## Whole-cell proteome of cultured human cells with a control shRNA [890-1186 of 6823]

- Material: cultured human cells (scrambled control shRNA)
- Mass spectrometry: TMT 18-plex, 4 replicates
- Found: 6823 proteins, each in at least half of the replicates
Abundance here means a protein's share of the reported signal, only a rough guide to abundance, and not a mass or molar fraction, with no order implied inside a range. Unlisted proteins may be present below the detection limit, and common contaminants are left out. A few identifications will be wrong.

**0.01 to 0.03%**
gene name	protein name
ABCD3	ATP-binding cassette sub-family D member 3
ABCF1	ATP-binding cassette sub-family F member 1
ACO1	Cytoplasmic aconitate hydratase
ACOT1	Acyl-coenzyme A thioesterase 1
ACOT13	Acyl-coenzyme A thioesterase 13
ACTR1B	Beta-centractin
AFG3L2	Mitochondrial inner membrane m-AAA protease component AFG3L2
AHNAK2	Protein AHNAK2
AIMP2	Aminoacyl tRNA synthase complex-interacting multifunctional protein 2
AK4	Adenylate kinase 4, mitochondrial
AKR7A2	Aflatoxin B1 aldehyde reductase member 2
ALDH6A1	Methylmalonate-semialdehyde/malonate-semialdehyde dehydrogenase [acylating], mitochondrial
ANP32E	Acidic leucine-rich nuclear phosphoprotein 32 family member E
ANXA11	Annexin A11
AP1M1	AP-1 complex subunit mu-1
AP2A2	AP-2 complex subunit alpha-2
ARF6	ADP-ribosylation factor 6
ARFGAP1	ADP-ribosylation factor GTPase-activating protein 1
ARHGEF2	Rho guanine nucleotide exchange factor 2
ARL6IP5	PRA1 family protein 3
ARRB1	Beta-arrestin-1
ASPH	Aspartyl/asparaginyl beta-hydroxylase
ATAD3B	ATPase family AAA domain-containing protein 3B
ATP1B3	Sodium/potassium-transporting ATPase subunit beta-3
ATP2B4	Plasma membrane calcium-transporting ATPase 4
BLMH	Bleomycin hydrolase
BLVRA	Biliverdin reductase A
BUB3	Mitotic checkpoint protein BUB3
CALB2	Calretinin
CAP2	Adenylyl cyclase-associated protein 2
CAPNS1	Calpain small subunit 1
CAPRIN1	Caprin-1
CARS1	Cysteine--tRNA ligase, cytoplasmic
CBX3	Chromobox protein homolog 3
CCDC6	Coiled-coil domain-containing protein 6
CD55	Complement decay-accelerating factor
CDK2	Cyclin-dependent kinase 2
CDK5	Cyclin-dependent kinase 5
CDK6	Cyclin-dependent kinase 6
CEP170	Centrosomal protein of 170 kDa
CERS2	Ceramide synthase 2
CKB	Creatine kinase B-type
CLIP1	CAP-Gly domain-containing linker protein 1
CLTB	Clathrin light chain B
CLUH	Clustered mitochondria protein homolog
CMBL	Carboxymethylenebutenolidase homolog
CNN2	Calponin-2
COPS2	COP9 signalosome complex subunit 2
COX5A	Cytochrome c oxidase subunit 5A, mitochondrial
CPT1A	Carnitine O-palmitoyltransferase 1, liver isoform
CRYZ	Quinone oxidoreductase
CSNK2A1	Casein kinase II subunit alpha
CSRP1	Cysteine and glycine-rich protein 1
CTNNA1	Catenin alpha-1
CTNND1	Catenin delta-1
CTPS1	CTP synthase 1
CUL1	Cullin-1
CUL3	Cullin-3
CUL4A	Cullin-4A
CYFIP1	Cytoplasmic FMR1-interacting protein 1
DCTN3	Dynactin subunit 3
DEK	Protein DEK
DIS3	Exosome complex exonuclease RRP44
DLAT	Dihydrolipoyllysine-residue acetyltransferase component of pyruvate dehydrogenase complex, mitochondrial
DNAJC8	DnaJ homolog subfamily C member 8
DNMBP	Dynamin-binding protein
DNMT1	DNA (cytosine-5)-methyltransferase 1
DOCK7	Dedicator of cytokinesis protein 7
DPP3	Dipeptidyl peptidase 3
DPP9	Dipeptidyl peptidase 9
DST	Dystonin
DYSF	Dysferlin
ECE1	Endothelin-converting enzyme 1
ECH1	Delta(3,5)-Delta(2,4)-dienoyl-CoA isomerase, mitochondrial
EHD2	EH domain-containing protein 2
EHD4	EH domain-containing protein 4
EIF3J	Eukaryotic translation initiation factor 3 subunit J
EIF6	Eukaryotic translation initiation factor 6
ELAVL1	ELAV-like protein 1
ELOB	Elongin-B
EML4	Echinoderm microtubule-associated protein-like 4
EPS8L2	Epidermal growth factor receptor kinase substrate 8-like protein 2
ERAP1	Endoplasmic reticulum aminopeptidase 1
ETF1	Eukaryotic peptide chain release factor subunit 1
FABP5	Fatty acid-binding protein 5
FARSB	Phenylalanine--tRNA ligase beta subunit
FKBP8	Peptidyl-prolyl cis-trans isomerase FKBP8
FMNL1	Formin-like protein 1
FXR1	RNA-binding protein FXR1
FYN	Tyrosine-protein kinase Fyn
G3BP2	Ras GTPase-activating protein-binding protein 2
GALE	UDP-glucose 4-epimerase
GALNT2	Polypeptide N-acetylgalactosaminyltransferase 2
GEMIN5	Gem-associated protein 5
GET3	ATPase GET3
GGCT	Gamma-glutamylcyclotransferase
GLOD4	Glyoxalase domain-containing protein 4
GNAI2	Guanine nucleotide-binding protein G(i) subunit alpha-2
GPS1	COP9 signalosome complex subunit 1
GSPT2	Eukaryotic peptide chain release factor GTP-binding subunit ERF3B
GSR	Glutathione reductase, mitochondrial
H2AZ1	Histone H2A.Z
HCFC1	Host cell factor 1
HDAC1	Histone deacetylase 1
HDAC2	Histone deacetylase 2
HIBCH	3-hydroxyisobutyryl-CoA hydrolase, mitochondrial
HLA-B	HLA class I histocompatibility antigen, B alpha chain
HLA-H	Putative HLA class I histocompatibility antigen, alpha chain H
HMGN2	Non-histone chromosomal protein HMG-17
HNRNPF	Heterogeneous nuclear ribonucleoprotein F
HSD17B11	Estradiol 17-beta-dehydrogenase 11
HSDL2	Hydroxysteroid dehydrogenase-like protein 2
HTATIP2	Protein HTATIP2
IDE	Insulin-degrading enzyme
IDH1	Isocitrate dehydrogenase [NADP] cytoplasmic
IDH3B	Isocitrate dehydrogenase [NAD] subunit beta, mitochondrial
IDH3G	Isocitrate dehydrogenase [NAD] subunit gamma, mitochondrial
IFI16	Gamma-interferon-inducible protein 16
IMUP	Immortalization up-regulated protein
IPO4	Importin-4
IPO9	Importin-9
IQGAP3	Ras GTPase-activating-like protein IQGAP3
ITGA6	Integrin alpha-6
ITGB4	Integrin beta-4
ITPR3	Inositol 1,4,5-trisphosphate-gated calcium channel ITPR3
KCTD12	BTB/POZ domain-containing protein KCTD12
KIF11	Kinesin-like protein KIF11
KLC2	Kinesin light chain 2
LAMP1	Lysosome-associated membrane glycoprotein 1
LIMS1	LIM and senescent cell antigen-like-containing domain protein 1
LNPEP	Leucyl-cystinyl aminopeptidase
LONP1	Lon protease homolog, mitochondrial
LUC7L	Putative RNA-binding protein Luc7-like 1
LUC7L2	Putative RNA-binding protein Luc7-like 2
LYN	Tyrosine-protein kinase Lyn
LYPLA2	Acyl-protein thioesterase 2
MAGED2	Melanoma-associated antigen D2
MAN2A1	Alpha-mannosidase 2
MANF	Mesencephalic astrocyte-derived neurotrophic factor
MAPK3	Mitogen-activated protein kinase 3
MAT2B	Methionine adenosyltransferase 2 subunit beta
MBNL1	Muscleblind-like protein 1
MBNL2	Muscleblind-like protein 2
MCM2	DNA replication licensing factor MCM2
MPST	3-mercaptopyruvate sulfurtransferase
MT-CO2	Cytochrome c oxidase subunit 2
MTDH	Protein LYRIC
MYL6B	Myosin light chain 6B
MYO1B	Unconventional myosin-Ib
NAA25	N-alpha-acetyltransferase 25, NatB auxiliary subunit
NAA50	N-alpha-acetyltransferase 50
NAPA	Alpha-soluble NSF attachment protein
NCEH1	Neutral cholesterol ester hydrolase 1
NFKB2	Nuclear factor NF-kappa-B p100 subunit
NIPSNAP3A	Protein NipSnap homolog 3A
NIT2	Omega-amidase NIT2
NOLC1	Nucleolar and coiled-body phosphoprotein 1
NOMO1	BOS complex subunit NOMO1
NOMO3	BOS complex subunit NOMO3
NRAS	GTPase NRas
NRDC	Nardilysin
NSFL1C	NSFL1 cofactor p47
NUMA1	Nuclear mitotic apparatus protein 1
NUP93	Nuclear pore complex protein Nup93
OSBP	Oxysterol-binding protein 1
PAFAH1B3	Platelet-activating factor acetylhydrolase IB subunit alpha1
PAPSS2	Bifunctional 3'-phosphoadenosine 5'-phosphosulfate synthase 2
PCK2	Phosphoenolpyruvate carboxykinase [GTP], mitochondrial
PCYT1A	Choline-phosphate cytidylyltransferase A
PDCD6	Programmed cell death protein 6
PDLIM7	PDZ and LIM domain protein 7
PEPD	Xaa-Pro dipeptidase
PFDN1	Prefoldin subunit 1
PGM2	Phosphopentomutase
PHGDH	D-3-phosphoglycerate dehydrogenase
PITPNA	Phosphatidylinositol transfer protein alpha isoform
PKLR	Pyruvate kinase PKLR
PLOD3	Multifunctional procollagen lysine hydroxylase and glycosyltransferase LH3
PML	Protein PML
PNPT1	Polyribonucleotide nucleotidyltransferase 1, mitochondrial
PODXL	Podocalyxin
PPID	Peptidyl-prolyl cis-trans isomerase D
PPIL1	Peptidyl-prolyl cis-trans isomerase-like 1
PPP6C	Serine/threonine-protein phosphatase 6 catalytic subunit
PRKAR1A	cAMP-dependent protein kinase type I-alpha regulatory subunit
PRKAR2A	cAMP-dependent protein kinase type II-alpha regulatory subunit
PRRC2C	Protein PRRC2C
PSMB3	Proteasome subunit beta type-3
PSMB5	Proteasome subunit beta type-5
PSMD14	26S proteasome non-ATPase regulatory subunit 14
PSMD4	26S proteasome non-ATPase regulatory subunit 4
PSMD5	26S proteasome non-ATPase regulatory subunit 5
PSMD9	26S proteasome non-ATPase regulatory subunit 9
PUF60	Poly(U)-binding-splicing factor PUF60
PURA	Transcriptional activator protein Pur-alpha
PYCR1	Pyrroline-5-carboxylate reductase 1, mitochondrial
PYCR2	Pyrroline-5-carboxylate reductase 2
RAB12	Ras-related protein Rab-12
RAB30	Ras-related protein Rab-30
RAB33B	Ras-related protein Rab-33B
RAB37	Ras-related protein Rab-37
RAB3A	Ras-related protein Rab-3A
RAB3D	Ras-related protein Rab-3D
RAB43	Ras-related protein Rab-43
RAB4A	Ras-related protein Rab-4A
RAB4B	Ras-related protein Rab-4B
RAB5A	Ras-related protein Rab-5A
RAB5B	Ras-related protein Rab-5B
RAD23A	UV excision repair protein RAD23 homolog A
RALY	RNA-binding protein Raly
RANBP2	E3 SUMO-protein ligase RanBP2
RANGAP1	Ran GTPase-activating protein 1
RAP1B	Ras-related protein Rap-1b
RBM12	RNA-binding protein 12
RBM8A	RNA-binding protein 8A
RDH11	Retinol dehydrogenase 11
RHEB	GTP-binding protein Rheb
RHOQ	Rho-related GTP-binding protein RhoQ
RO60	RNA-binding protein RO60
ROCK2	Rho-associated protein kinase 2
RPL13A	Large ribosomal subunit protein uL13
RPL27A	Large ribosomal subunit protein uL15
RPL29	Large ribosomal subunit protein eL29
RPL30	Large ribosomal subunit protein eL30
RPL9	Large ribosomal subunit protein uL6
RPN2	Dolichyl-diphosphooligosaccharide--protein glycosyltransferase subunit 2
RPS23	Small ribosomal subunit protein uS12
RPS27	Small ribosomal subunit protein eS27
RPS27L	Ribosomal protein eS27-like
RPS7	Small ribosomal subunit protein eS7
RUVBL2	RuvB-like 2
S100A11	Protein S100-A11
S100A13	Protein S100-A13
SACM1L	Phosphatidylinositol-3-phosphatase SAC1
SAR1A	Small COPII coat GTPase SAR1A
SAR1B	Small COPII coat GTPase SAR1B
SCAMP3	Secretory carrier-associated membrane protein 3
SCP2	Sterol carrier protein 2
SCRN1	Secernin-1
SEC23IP	SEC23-interacting protein
SEC61B	Protein transport protein Sec61 subunit beta
SEC63	Translocation protein SEC63 homolog
SERPINB8	Serpin B8
SERPINB9	Serpin B9
SF1	Splicing factor 1
SF3A1	Splicing factor 3A subunit 1
SH3KBP1	SH3 domain-containing kinase-binding protein 1
SKP1	S-phase kinase-associated protein 1
SLC25A13	Electrogenic aspartate/glutamate antiporter SLC25A13, mitochondrial
SLIRP	SRA stem-loop-interacting RNA-binding protein, mitochondrial
SNX1	Sorting nexin-1
SNX3	Sorting nexin-3
SPAG9	C-Jun-amino-terminal kinase-interacting protein 4
SRI	Sorcin
SRM	Spermidine synthase
SRP14	Signal recognition particle 14 kDa protein
SRP72	Signal recognition particle subunit SRP72
SRPRA	Signal recognition particle receptor subunit alpha
SRSF3	Serine/arginine-rich splicing factor 3
SSBP1	Single-stranded DNA-binding protein, mitochondrial
STK10	Serine/threonine-protein kinase 10
STOML2	Stomatin-like protein 2, mitochondrial
SWAP70	Switch-associated protein 70
TBCD	Tubulin-specific chaperone D
TBRG4	FAST kinase domain-containing protein 4
TCERG1	Transcription elongation regulator 1
TFAM	Transcription factor A, mitochondrial
TM9SF3	Transmembrane 9 superfamily member 3
TMED2	Transmembrane emp24 domain-containing protein 2
TMEM43	Transmembrane protein 43
TMX1	Thioredoxin-related transmembrane protein 1
TRIP13	Pachytene checkpoint protein 2 homolog
TSN	Translin
TWF1	Twinfilin-1
UACA	Uveal autoantigen with coiled-coil domains and ankyrin repeats
UAP1	UDP-N-acetylhexosamine pyrophosphorylase
UBA2	SUMO-activating enzyme subunit 2
UBE2M	NEDD8-conjugating enzyme Ubc12
UBE2Z	Ubiquitin-conjugating enzyme E2 Z
UBLCP1	Ubiquitin-like domain-containing CTD phosphatase 1
UBXN1	UBX domain-containing protein 1
UMPS	Uridine 5'-monophosphate synthase
UNC13D	Protein unc-13 homolog D
UNC45A	Protein unc-45 homolog A
UQCRC2	Cytochrome b-c1 complex subunit 2, mitochondrial
UTRN	Utrophin
VAPB	Vesicle-associated membrane protein-associated protein B/C
VASP	Vasodilator-stimulated phosphoprotein
VDAC3	Non-selective voltage-gated ion channel VDAC3
VPS26A	Vacuolar protein sorting-associated protein 26A
VPS29	Vacuolar protein sorting-associated protein 29
XPNPEP3	Xaa-Pro aminopeptidase 3
XPO5	Exportin-5
XPO7	Exportin-7
YARS2	Tyrosine--tRNA ligase, mitochondrial
YES1	Tyrosine-protein kinase Yes
ZC3H15	Zinc finger CCCH domain-containing protein 15